General negative regulator of transcription subunit 5 (NOT5) in Saccharomyces cerevisiae [Q12514]

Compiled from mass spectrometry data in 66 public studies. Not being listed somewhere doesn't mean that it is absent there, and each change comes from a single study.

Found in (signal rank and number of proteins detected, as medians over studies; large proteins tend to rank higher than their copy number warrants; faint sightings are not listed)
colonies | #1100 of 2500 (1 study)
cultured cells | #1400 of 3400 (58 studies, middle half 1100 to 1700)
meiotic cells | #1700 of 2600 (1 study)

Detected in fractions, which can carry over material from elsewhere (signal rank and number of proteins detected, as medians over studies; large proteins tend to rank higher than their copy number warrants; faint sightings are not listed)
cultured cells, crude membranes | #430 of 3500 (1 study)
cultured cells, 24,000 g pellet | #780 of 3400 (1 study)
cultured cells, 78,000 g pellet | #720 of 2800 (1 study)
cultured cells, soluble fraction | #730 of 2700 (1 study)
cultured cells, 12,000 g pellet | #860 of 3600 (1 study)
cultured cells, 6,000 g pellet | #1100 of 4000 (1 study)
cultured cells, chromatin | #1400 of 4600 (1 study)

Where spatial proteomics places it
cytosol | yeast cells

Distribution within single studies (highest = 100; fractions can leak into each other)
fractions of cultured cells: crude membranes 100, whole 46, ER membranes, Rtn1 immunoisolation 28, carbonate-washed membranes 21
fractions of cultured cells: 30 kDa filter retentate 100, 50 kDa filter retentate 48, 100 kDa filter retentate 35
fractions of cultured cells: 24,000 g pellet 100, 12,000 g pellet 98, 6,000 g pellet 90, 78,000 g pellet 85, down to cytosol 38

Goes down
spe1 deletion vs wild type, both under 6 h nitrogen starvation, in Saccharomyces cerevisiae BY4741 yeast cells: 1.7-fold (n=4)

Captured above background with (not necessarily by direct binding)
Lsm1-TAP pull-down vs total extract, in TAP-tag purifications from Saccharomyces cerevisiae cells vs total protein extract of Saccharomyces cerevisiae cells: 94-fold (n=3)
Pat1-TAP pull-down vs total extract, in TAP-tag purifications from Saccharomyces cerevisiae cells vs total protein extract of Saccharomyces cerevisiae cells: 44-fold (n=3)

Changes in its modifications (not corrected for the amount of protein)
S234 phosphorylation (Q12514): nitrogen starvation vs exponential growth, wild type, in Saccharomyces cerevisiae wild-type cells grown in synthetic dextrose complete medium: 1.8-fold higher (n=6)
S256 phosphorylation (Q12514): rim15 deletion vs wild type, both treated with rapamycin for 1 h, in Saccharomyces cerevisiae cells grown in synthetic dextrose complete medium: 2.8-fold lower (n=3)
S256 phosphorylation (Q12514): starvation vs exponential growth, in Saccharomyces cerevisiae BY4741 cells: 1.8-fold higher (n=2)
S258 phosphorylation (Q12514): rapamycin for 1 h vs untreated, in npr1 deletion cells, in Saccharomyces cerevisiae cells grown in synthetic dextrose complete medium: 2-fold higher (n=3)
S271 phosphorylation (Q12514): nitrogen starvation vs exponential growth, wild type, in Saccharomyces cerevisiae wild-type cells grown in synthetic dextrose complete medium: 1.8-fold higher (n=6)
S275 phosphorylation (Q12514): starvation vs exponential growth, in Saccharomyces cerevisiae BY4741 cells: 9.6-fold lower (n=2)
S277 phosphorylation (Q12514): rapamycin for 1 h vs untreated, in npr1 deletion cells, in Saccharomyces cerevisiae cells grown in synthetic dextrose complete medium: 3.9-fold lower (n=3)
S277 phosphorylation (Q12514): nitrogen starvation vs exponential growth, wild type, in Saccharomyces cerevisiae wild-type cells grown in synthetic dextrose complete medium: 2.3-fold lower (n=6)
S278 phosphorylation (Q12514): nitrogen starvation vs exponential growth, wild type, in Saccharomyces cerevisiae wild-type cells grown in synthetic dextrose complete medium: 2.6-fold lower (n=6)
S302 phosphorylation (Q12514): rapamycin for 1 h vs untreated, in npr1 deletion cells, in Saccharomyces cerevisiae cells grown in synthetic dextrose complete medium: 2.1-fold higher (n=3)
S302 phosphorylation (Q12514): heat shock vs exponential growth, both untreated, in Saccharomyces cerevisiae cells grown in SD medium: 3.6-fold higher (n=3)
S377 phosphorylation (Q12514): 8 days of starvation vs exponential growth, both untreated, in Saccharomyces cerevisiae cells grown in SD medium: 2.1-fold higher (n=3)
T263 phosphorylation (Q12514): rim15 deletion vs wild type, both treated with rapamycin for 1 h, in Saccharomyces cerevisiae cells grown in synthetic dextrose complete medium: 5-fold higher (n=3)
T263 phosphorylation (Q12514): rapamycin for 1 h vs untreated, in npr1 deletion cells, in Saccharomyces cerevisiae cells grown in synthetic dextrose complete medium: 1.5-fold lower (n=3)
T263 phosphorylation (Q12514): nitrogen starvation vs exponential growth, wild type, in Saccharomyces cerevisiae wild-type cells grown in synthetic dextrose complete medium: 1.7-fold higher (n=6)
T279 phosphorylation (Q12514): rapamycin for 1 h vs untreated, in npr1 deletion cells, in Saccharomyces cerevisiae cells grown in synthetic dextrose complete medium: 2.5-fold lower (n=3)
T281 phosphorylation (Q12514): rapamycin for 1 h vs untreated, in npr1 deletion cells, in Saccharomyces cerevisiae cells grown in synthetic dextrose complete medium: 2.6-fold lower (n=3)
T281 phosphorylation (Q12514): nitrogen starvation vs exponential growth, wild type, in Saccharomyces cerevisiae wild-type cells grown in synthetic dextrose complete medium: 3-fold lower (n=6)
T303 phosphorylation (Q12514): rapamycin for 1 h vs untreated, in npr1 deletion cells, in Saccharomyces cerevisiae cells grown in synthetic dextrose complete medium: 1.9-fold higher (n=3)
T306 phosphorylation (Q12514): rim15 deletion vs wild type, both treated with rapamycin for 1 h, in Saccharomyces cerevisiae cells grown in synthetic dextrose complete medium: 3.1-fold lower (n=3)
T306 phosphorylation (Q12514): 8 days of starvation vs exponential growth, both untreated, in Saccharomyces cerevisiae cells grown in SD medium: 3.8-fold lower (n=3)
T306 phosphorylation (Q12514): heat shock vs exponential growth, both untreated, in Saccharomyces cerevisiae cells grown in SD medium: 2.5-fold higher (n=3)
T306 phosphorylation (Q12514): starvation vs exponential growth, in Saccharomyces cerevisiae BY4741 cells: 3.9-fold lower (n=2)